# At1g04680 Probable pectate lyase 1 in Arabidopsis thaliana [Q940Q1]

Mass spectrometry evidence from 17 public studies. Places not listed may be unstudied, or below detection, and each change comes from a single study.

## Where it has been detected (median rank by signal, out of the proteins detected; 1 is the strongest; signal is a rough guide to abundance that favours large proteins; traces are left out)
seedling	#2500 of 5400 (4 studies, 2000 to 3000)
shoot	#3400 of 6100 (2 studies, 3200 to 3600)
whole plant	#5300 of 8400 (2 studies, 4100 to 6500)

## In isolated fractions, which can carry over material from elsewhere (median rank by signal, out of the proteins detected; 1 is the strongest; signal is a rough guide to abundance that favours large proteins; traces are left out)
rosette, apoplast	#120 of 820 (1 study)
leaf, cell wall	#220 of 2300 (1 study)
inflorescence, nuclei-enriched extract	#620 of 3200 (1 study)

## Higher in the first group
phosphate vs phosphate-starved — Arabidopsis thaliana suspension cell cultures — 1.8-fold (n=4)
phosphite vs phosphate-starved — Arabidopsis thaliana suspension cell cultures — 6.2-fold (n=4)

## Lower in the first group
phosphate vs phosphite — Arabidopsis thaliana suspension cell cultures — 3.4-fold (n=4)
imbibed (48 h) vs after-ripened seeds, monosomal fraction — seeds of Arabidopsis thaliana accession Cvi-0 — 3.6-fold (n=3)
nitrogen starvation vs control with nitrogen — Arabidopsis thaliana Col-0 plants — 3.5-fold (n=4)
nitrogen starvation vs control with nitrogen, in atg5 knockout — Arabidopsis thaliana plants — 7.1-fold (n=4)
nitrogen starvation vs control with nitrogen, in atg8 nine-gene mutant — Arabidopsis thaliana plants — quantified only in atg8 control (n=4)

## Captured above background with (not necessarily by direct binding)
SPL-GFP anti-GFP pull-down vs input — anti-GFP pull-downs from nuclear extracts of induced inflorescences of Arabidopsis thaliana pSPL:SPL-GFP pAP1:AP1-GR ap1 cal plants at 9 days after induction vs nuclear extracts of induced inflorescences of Arabidopsis thaliana pSPL:SPL-GFP pAP1:AP1-GR ap1 cal plants at 9 days after induction — 3.6-fold (n=4)
M1-linked tetraubiquitin pull-down vs monoubiquitin — pull-downs from leaves of four-week-old Arabidopsis thaliana plants 24 h after spraying with 0.5 mM salicylic acid — quantified only in M1 chains (n=3)
AtGRP7 RNA bait pull-down vs empty beads — AtGRP7 RNA-bait pull-downs from nuclear protein extract of Arabidopsis thaliana seedlings vs empty-bead pull-downs from nuclear protein extract of Arabidopsis thaliana seedlings — 3.2-fold (n=4)
PININ-TurboID vs TurboID-YFP control — streptavidin pull-downs from 10-day-old Arabidopsis thaliana seedlings — quantified only in PININ-TurboID (n=3)